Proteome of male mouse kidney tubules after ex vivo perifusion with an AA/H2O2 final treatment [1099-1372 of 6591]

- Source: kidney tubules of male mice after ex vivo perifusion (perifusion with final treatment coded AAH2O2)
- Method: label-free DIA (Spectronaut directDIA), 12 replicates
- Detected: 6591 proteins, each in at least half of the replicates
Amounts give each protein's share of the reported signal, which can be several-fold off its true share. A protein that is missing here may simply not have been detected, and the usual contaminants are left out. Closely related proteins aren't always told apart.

Rank,Gene,Description,Share (ppm),Detected in
1099,Rps27,Small ribosomal subunit protein eS27,110,12/12
1100,Fxn,"Frataxin, mitochondrial",110,12/12
1101,Gsta4,Glutathione S-transferase A4,110,12/12
1102,Ttc38,Tetratricopeptide repeat protein 38,110,12/12
1103,Shmt1,"Serine hydroxymethyltransferase, cytosolic",110,12/12
1104,Ssb,Lupus La protein homolog,110,12/12
1105,Mtfp1,Mitochondrial fission process protein 1,110,12/12
1106,Fermt2,Fermitin family homolog 2,110,12/12
1107,Ywhah,14-3-3 protein eta,110,12/12
1108,Rars2,"Probable arginine--tRNA ligase, mitochondrial",110,12/12
1109,Psma3,Proteasome subunit alpha type-3,110,12/12
1110,Ergic1,Endoplasmic reticulum-Golgi intermediate compartment protein 1,110,12/12
1111,Pdk3,"[Pyruvate dehydrogenase (acetyl-transferring)] kinase isozyme 3, mitochondrial",110,12/12
1112,Tinagl1,Tubulointerstitial nephritis antigen-like,110,12/12
1113,Iah1,Isoamyl acetate-hydrolyzing esterase 1 homolog,110,12/12
1114,Fkbp4,Peptidyl-prolyl cis-trans isomerase FKBP4,110,12/12
1115,Ndufab1,"Acyl carrier protein, mitochondrial",110,12/12
1116,Gga1,ADP-ribosylation factor-binding protein GGA1,110,12/12
1117,Cmtm4,CKLF-like MARVEL transmembrane domain-containing protein 4,110,12/12
1118,Dmtn,Dematin,110,12/12
1119,Ndufaf7,"Protein arginine methyltransferase NDUFAF7, mitochondrial",110,12/12
1120,Kgd4,Alpha-ketoglutarate dehydrogenase component 4,110,12/12
1121,Klk1,Kallikrein-1,110,12/12
1122,Sdhc,"Succinate dehydrogenase cytochrome b560 subunit, mitochondrial",110,12/12
1123,Aldh8a1,2-aminomuconic semialdehyde dehydrogenase,110,12/12
1124,Gna11,Guanine nucleotide-binding protein subunit alpha-11,110,12/12
1125,Rrbp1,Ribosome-binding protein 1,110,12/12
1126,Clic3,Chloride intracellular channel protein 3,110,12/12
1127,Coq7,"NADPH-dependent 3-demethoxyubiquinone 3-hydroxylase, mitochondrial",110,12/12
1128,Mrps31,Small ribosomal subunit protein mS31,110,12/12
1129,Ranbp1,Ran-specific GTPase-activating protein,110,12/12
1130,Pbld2,Phenazine biosynthesis-like domain-containing protein 2,110,12/12
1131,Romo1,Reactive oxygen species modulator 1,110,12/12
1132,Atp6v1c2,V-type proton ATPase subunit C 2,110,12/12
1133,Srrt,Serrate RNA effector molecule homolog,110,12/12
1134,Arpc1b,Actin-related protein 2/3 complex subunit 1B,110,12/12
1135,Sars1,"Serine--tRNA ligase, cytoplasmic",110,12/12
1136,Ufm1,Ubiquitin-fold modifier 1,110,12/12
1137,Prkar2a,cAMP-dependent protein kinase type II-alpha regulatory subunit,110,12/12
1138,Snap23,Synaptosomal-associated protein 23,110,12/12
1139,Endog,"Endonuclease G, mitochondrial",110,12/12
1140,Pnp,Purine nucleoside phosphorylase,110,12/12
1141,Erh,Enhancer of rudimentary homolog,110,12/12
1142,Rpl32,Large ribosomal subunit protein eL32,110,12/12
1143,Rtn4,Reticulon-4,100,12/12
1144,Lpcat3,Lysophospholipid acyltransferase 5,100,12/12
1145,Fmo5,Flavin-containing monooxygenase 5,100,12/12
1146,Hm13,Signal peptide peptidase,100,12/12
1147,Napsa,Napsin-A,100,12/12
1148,Txnrd1,"Thioredoxin reductase 1, cytoplasmic",100,12/12
1149,Rhbg,Ammonium transporter Rh type B,100,12/12
1150,Itga3,Integrin alpha-3,100,12/12
1151,Slc25a23,Mitochondrial adenyl nucleotide antiporter SLC25A23,100,12/12
1152,Cyp4a12a,Cytochrome P450 4A12A,100,12/12
1153,Prpsap2,Phosphoribosyl pyrophosphate synthase-associated protein 2,100,12/12
1154,Ssr1,Translocon-associated protein subunit alpha,100,12/12
1155,Hacd3,Very-long-chain (3R)-3-hydroxyacyl-CoA dehydratase 3,100,12/12
1156,Rpl5,Large ribosomal subunit protein uL18,100,12/12
1157,Tmx2,Thioredoxin-related transmembrane protein 2,100,12/12
1158,Npc2,NPC intracellular cholesterol transporter 2,100,12/12
1159,Gns,N-acetylglucosamine-6-sulfatase,100,12/12
1160,Haao,"3-hydroxyanthranilate 3,4-dioxygenase",100,12/12
1161,Clpx,"ATP-dependent clpX-like chaperone, mitochondrial",100,12/12
1162,Amn,Protein amnionless,100,12/12
1163,Rpl30,Large ribosomal subunit protein eL30,100,12/12
1164,Dctn1,Dynactin subunit 1,100,12/12
1165,Hprt1,Hypoxanthine-guanine phosphoribosyltransferase,100,12/12
1166,Sepsecs,O-phosphoseryl-tRNA(Sec) selenium transferase,100,12/12
1167,Alad,Delta-aminolevulinic acid dehydratase,100,12/12
1168,Tspo,Translocator protein,100,12/12
1169,Sf3b2,Splicing factor 3B subunit 2,100,12/12
1170,Hacd2,Very-long-chain (3R)-3-hydroxyacyl-CoA dehydratase 2,100,12/12
1171,Hnrnpa1,Heterogeneous nuclear ribonucleoprotein A1,100,12/12
1172,Pafah1b1,Platelet-activating factor acetylhydrolase IB subunit beta,100,12/12
1173,Atp11a,Phospholipid-transporting ATPase IH,100,12/12
1174,Fbl,rRNA 2'-O-methyltransferase fibrillarin,100,12/12
1175,Atp8b4,Phospholipid-transporting ATPase,100,12/12
1176,Armc1,Armadillo repeat-containing protein 1,100,12/12
1177,Cpq,Carboxypeptidase Q,100,12/12
1178,Pi4ka,Phosphatidylinositol 4-kinase alpha,100,12/12
1179,Spcs3,Signal peptidase complex subunit 3,100,12/12
1180,C3,Complement C3,100,12/12
1181,Lima1,LIM domain and actin-binding protein 1,100,12/12
1182,Neu1,Sialidase-1,100,12/12
1183,Ndufb7,NADH dehydrogenase [ubiquinone] 1 beta subcomplex subunit 7,100,12/12
1184,Fabp7,"Fatty acid-binding protein, brain",100,12/12
1185,Matr3,Matrin-3,100,12/12
1186,Csrp2,Cysteine and glycine-rich protein 2,100,12/12
1187,Ppp2r1a,Serine/threonine-protein phosphatase 2A 65 kDa regulatory subunit A alpha isoform,100,12/12
1188,Psmd14,26S proteasome non-ATPase regulatory subunit 14,100,12/12
1189,Hsph1,Heat shock protein 105 kDa,100,12/12
1190,Twf1,Twinfilin-1,100,12/12
1191,Ddb1,DNA damage-binding protein 1,100,12/12
1192,Tmod3,Tropomodulin-3,100,12/12
1193,Slc22a12,Solute carrier family 22 member 12,99,12/12
1194,RTRAF,"RNA transcription, translation and transport factor protein",99,12/12
1195,Slc67a1,Solute carrier family 22 member 18,99,12/12
1196,Dnm1l,Dynamin-1-like protein,99,12/12
1197,Psmc6,26S proteasome regulatory subunit 10B,99,12/12
1198,Hexb,Beta-hexosaminidase subunit beta,99,12/12
1199,Tmed9,Transmembrane emp24 domain-containing protein 9,99,12/12
1200,Dpysl2,Dihydropyrimidinase-related protein 2,99,12/12
1201,Apoa1,Apolipoprotein A-I,99,12/12
1202,Pex11a,Peroxisomal membrane protein 11A,98,12/12
1203,Srp54,Signal recognition particle subunit SRP54,98,12/12
1204,Ptpn6,Tyrosine-protein phosphatase non-receptor type 6,98,12/12
1205,Nceh1,Neutral cholesterol ester hydrolase 1,98,12/12
1206,Dnm2,Dynamin-2,98,12/12
1207,Ahsa1,Activator of 90 kDa heat shock protein ATPase homolog 1,98,12/12
1208,Dnpep,Aspartyl aminopeptidase,98,12/12
1209,Chp1,Calcineurin B homologous protein 1,98,12/12
1210,Sec31a,Protein transport protein Sec31A,97,12/12
1211,Nt5c3a,Cytosolic 5'-nucleotidase 3A,97,12/12
1212,Galns,N-acetylgalactosamine-6-sulfatase,97,12/12
1213,Set,Protein SET,96,12/12
1214,Pcbd2,Pterin-4-alpha-carbinolamine dehydratase 2,96,12/12
1215,Sdhaf4,"Succinate dehydrogenase assembly factor 4, mitochondrial",96,12/12
1216,Btf3,Transcription factor BTF3,95,12/12
1217,Fbll1,RNA 2'-O-methyltransferase FBLL1,95,12/12
1218,Hebp1,Heme-binding protein 1,95,12/12
1219,Map2k2,Dual specificity mitogen-activated protein kinase kinase 2,95,12/12
1220,Iqgap1,Ras GTPase-activating-like protein IQGAP1,95,12/12
1221,Mtnd4,NADH-ubiquinone oxidoreductase chain 4,95,12/12
1222,Dynll2,"Dynein light chain 2, cytoplasmic",95,12/12
1223,Nfu1,"NFU1 iron-sulfur cluster scaffold homolog, mitochondrial",95,12/12
1224,Vapa,Vesicle-associated membrane protein-associated protein A,95,12/12
1225,Fhl2,Four and a half LIM domains protein 2,95,12/12
1226,Dhx9,ATP-dependent RNA helicase A,94,12/12
1227,Mrpl18,Large ribosomal subunit protein uL18m,94,12/12
1228,Cnpy2,Protein canopy homolog 2,94,12/12
1229,Tmt1b,Thiol S-methyltransferase TMT1B,94,12/12
1230,Snx2,Sorting nexin-2,94,12/12
1231,Tmpo,"Lamina-associated polypeptide 2, isoforms alpha/zeta",94,12/12
1232,Ggct,Gamma-glutamylcyclotransferase,94,12/12
1233,Syngr2,Synaptogyrin-2,94,12/12
1234,Nt5e,5'-nucleotidase,93,12/12
1235,Snrpd3,Small nuclear ribonucleoprotein Sm D3,93,12/12
1236,Arf6,ADP-ribosylation factor 6,93,12/12
1237,Retsat,"All-trans-retinol 13,14-reductase",93,12/12
1238,Mecp2,Methyl-CpG-binding protein 2,93,12/12
1239,Dnajc13,DnaJ heat shock protein family (Hsp40) member C13,93,12/12
1240,Cenpv,Centromere protein V,92,12/12
1241,Uso1,General vesicular transport factor p115,92,12/12
1242,Naca,"Nascent polypeptide-associated complex subunit alpha, muscle-specific form",92,12/12
1243,Arcn1,Coatomer subunit delta,92,12/12
1244,Mrps28,Small ribosomal subunit protein bS1m,92,12/12
1245,Tmem256,Transmembrane protein 256,92,12/12
1246,Lrrc59,Leucine-rich repeat-containing protein 59,91,12/12
1247,Ap2s1,AP-2 complex subunit sigma,91,12/12
1248,Mrpl45,Large ribosomal subunit protein mL45,91,12/12
1249,Vapb,Vesicle-associated membrane protein-associated protein B,91,12/12
1250,Atp6v0a1,V-type proton ATPase 116 kDa subunit a 1,91,12/12
1251,Rbm14,RNA-binding protein 14,91,12/12
1252,Eif4a3,Eukaryotic initiation factor 4A-III,91,12/12
1253,Lrba,Lipopolysaccharide-responsive and beige-like anchor protein,91,12/12
1254,Mgst3,"Glutathione S-transferase 3, mitochondrial",91,12/12
1255,Psma5,Proteasome subunit alpha type-5,91,12/12
1256,Scin,Scinderin,91,12/12
1257,Tsfm,"Elongation factor Ts, mitochondrial",90,12/12
1258,Rhot2,Mitochondrial Rho GTPase 2,90,12/12
1259,Edf1,Endothelial differentiation-related factor 1,90,12/12
1260,Pnpt1,"Polyribonucleotide nucleotidyltransferase 1, mitochondrial",90,12/12
1261,Eif4g2,Eukaryotic translation initiation factor 4 gamma 2,90,12/12
1262,Npepps,Puromycin-sensitive aminopeptidase,90,12/12
1263,Psmc4,26S proteasome regulatory subunit 6B,90,12/12
1264,Ca3,Carbonic anhydrase 3,89,12/12
1265,Mrpl47,Large ribosomal subunit protein uL29m,89,12/12
1266,Capn2,Calpain-2 catalytic subunit,89,12/12
1267,Plekha7,Pleckstrin homology domain-containing family A member 7,89,12/12
1268,Tpd52,Tumor protein D52,89,12/12
1269,Ash1l,Histone-lysine N-methyltransferase ASH1L,89,12/12
1270,Them4,Acyl-coenzyme A thioesterase THEM4,89,12/12
1271,Preb,Guanine nucleotide-exchange factor SEC12,89,12/12
1272,Bloc1s1,Biogenesis of lysosome-related organelles complex 1 subunit 1,89,12/12
1273,Dnajc3,DnaJ homolog subfamily C member 3,89,12/12
1274,Usp5,Ubiquitin carboxyl-terminal hydrolase 5,89,12/12
1275,Tmem160,Transmembrane protein 160,89,12/12
1276,Snx3,Sorting nexin-3,89,12/12
1277,Ppp1r12c,Protein phosphatase 1 regulatory subunit 12C,89,12/12
1278,Copz1,Coatomer subunit zeta-1,89,12/12
1279,Supt4h1a/Supt4h1b,Transcription elongation factor SPT4-A,88,12/12
1280,Tubb2a,Tubulin beta-2A chain,88,12/12
1281,Acad10,Acyl-CoA dehydrogenase family member 10,88,12/12
1282,Rars1,"Arginine--tRNA ligase, cytoplasmic",88,12/12
1283,Anapc4,Anaphase-promoting complex subunit 4,88,11/12
1284,Lmo7,LIM domain only 7,88,12/12
1285,Pam16,Mitochondrial import inner membrane translocase subunit TIM16,88,12/12
1286,Mrpl10,Large ribosomal subunit protein uL10m,87,12/12
1287,Mme,Neprilysin,87,12/12
1288,Arhgef40,Rho guanine nucleotide exchange factor 40,87,12/12
1289,Egln1,Egl nine homolog 1,87,12/12
1290,Cpne3,Copine-3,87,12/12
1291,Lipa,Lysosomal acid lipase/cholesteryl ester hydrolase,87,12/12
1292,Rab24,Ras-related protein Rab-24,87,12/12
1293,Emc7,Endoplasmic reticulum membrane protein complex subunit 7,87,12/12
1294,Abcb8,Mitochondrial potassium channel ATP-binding subunit,87,12/12
1295,Ptges3,Prostaglandin E synthase 3,86,12/12
1296,Ube2k,Ubiquitin-conjugating enzyme E2 K,86,12/12
1297,Scpep1,Retinoid-inducible serine carboxypeptidase,86,12/12
1298,Mrpl38,Large ribosomal subunit protein mL38,86,12/12
1299,Kif5b,Kinesin-1 heavy chain,86,12/12
1300,Hdhd5,Haloacid dehalogenase-like hydrolase domain-containing 5,86,12/12
1301,Arf5,ADP-ribosylation factor 5,86,12/12
1302,Treh,Trehalase,86,12/12
1303,Lin7a,Protein lin-7 homolog A,86,12/12
1304,Ttn,Titin,86,12/12
1305,Slc2a2,"Solute carrier family 2, facilitated glucose transporter member 2",86,12/12
1306,Rufy1,RUN and FYVE domain-containing protein 1,85,12/12
1307,Hspa4,Heat shock 70 kDa protein 4,85,12/12
1308,Eprs1,Bifunctional glutamate/proline--tRNA ligase,85,12/12
1309,Fubp1,Far upstream element-binding protein 1,85,12/12
1310,Septin9,Septin-9,85,12/12
1311,Mylk,"Myosin light chain kinase, smooth muscle",85,12/12
1312,Psme1,Proteasome activator complex subunit 1,85,12/12
1313,Sult1c2,Sulfotransferase 1C2,85,12/12
1314,Hars1,"Histidine--tRNA ligase, cytoplasmic",85,12/12
1315,Mien1,Migration and invasion enhancer 1,85,12/12
1316,Copg1,Coatomer subunit gamma-1,84,12/12
1317,Col4a3,Collagen alpha-3(IV) chain,84,12/12
1318,Gnb1,Guanine nucleotide-binding protein G(I)/G(S)/G(T) subunit beta-1,84,12/12
1319,Nudc,Nuclear migration protein nudC,84,12/12
1320,Eif3l,Eukaryotic translation initiation factor 3 subunit L,84,12/12
1321,Ddx5,Probable ATP-dependent RNA helicase DDX5,83,12/12
1322,Cops3,COP9 signalosome complex subunit 3,83,12/12
1323,Tmem126b,"Complex I assembly factor TMEM126B, mitochondrial",83,12/12
1324,Anks4b,Ankyrin repeat and SAM domain-containing protein 4B,83,12/12
1325,Slc16a10,Monocarboxylate transporter 10,83,12/12
1326,Ppp6c,Serine/threonine-protein phosphatase 6 catalytic subunit,83,12/12
1327,FAM120A,Constitutive coactivator of PPAR-gamma-like protein 1,83,12/12
1328,Ca4,Carbonic anhydrase 4,83,12/12
1329,Snx5,Sorting nexin-5,83,12/12
1330,Mrpl3,Large ribosomal subunit protein uL3m,83,12/12
1331,Adss2,Adenylosuccinate synthetase isozyme 2,83,12/12
1332,Dbnl,Drebrin-like protein,83,12/12
1333,Rcc1,Regulator of chromosome condensation,83,12/12
1334,Chchd7,Coiled-coil-helix-coiled-coil-helix domain-containing protein 7,83,12/12
1335,Lsm8,U6 snRNA-associated Sm-like protein LSm8,83,12/12
1336,Sfxn5,Sideroflexin-5,83,12/12
1337,Pals2,Protein PALS2,82,12/12
1338,Asah2,Neutral ceramidase,82,12/12
1339,Hmgcs1,"Hydroxymethylglutaryl-CoA synthase, cytoplasmic",82,12/12
1340,Slc44a4,Choline transporter-like protein 4,82,12/12
1341,Upf1,Regulator of nonsense transcripts 1,82,12/12
1342,Rps21,Small ribosomal subunit protein eS21,82,12/12
1343,Slc5a8,Sodium-coupled monocarboxylate transporter 1,81,12/12
1344,Zbtb8os,Protein archease,81,12/12
1345,Mtnd5,NADH-ubiquinone oxidoreductase chain 5,81,12/12
1346,Mrps26,Small ribosomal subunit protein mS26,80,12/12
1347,Fxr1,RNA-binding protein FXR1,80,12/12
1348,Dhx29,ATP-dependent RNA helicase DHX29,80,12/12
1349,Lta4h,Leukotriene A-4 hydrolase,80,12/12
1350,Dio1,Type I iodothyronine deiodinase,80,12/12
1351,Manf,Mesencephalic astrocyte-derived neurotrophic factor,80,12/12
1352,Gstm1,Glutathione S-transferase Mu 1,80,12/12
1353,Cse1l,Exportin-2,80,12/12
1354,Ethe1,"Persulfide dioxygenase ETHE1, mitochondrial",79,12/12
1355,Ybx1,Y-box-binding protein 1,79,12/12
1356,Rock1,Rho-associated protein kinase 1,79,12/12
1357,Umod,Uromodulin,79,12/12
1358,Itga1,Integrin alpha-1,79,12/12
1359,Sfxn3,Sideroflexin-3,79,12/12
1360,Efr3a,Protein EFR3 homolog A,79,12/12
1361,Cpox,"Oxygen-dependent coproporphyrinogen-III oxidase, mitochondrial",79,12/12
1362,Tra2b,Transformer-2 protein homolog beta,79,12/12
1363,Pex11g,Peroxisomal membrane protein 11C,79,12/12
1364,Cdv3,Protein CDV3,79,12/12
1365,Pdk1,"[Pyruvate dehydrogenase (acetyl-transferring)] kinase isozyme 1, mitochondrial",79,12/12
1366,Hspa12a,Heat shock 70 kDa protein 12A,79,12/12
1367,Mogs,Mannosyl-oligosaccharide glucosidase,78,12/12
1368,Cyp51a1,Lanosterol 14-alpha demethylase,78,12/12
1369,Ugt3a1,UDP-glucuronosyltransferase 3A1,78,12/12
1370,Vnn1,Pantetheinase,78,12/12
1371,Hacl1,2-hydroxyacyl-CoA lyase 1,78,12/12
1372,Uroc1,Urocanate hydratase,78,12/12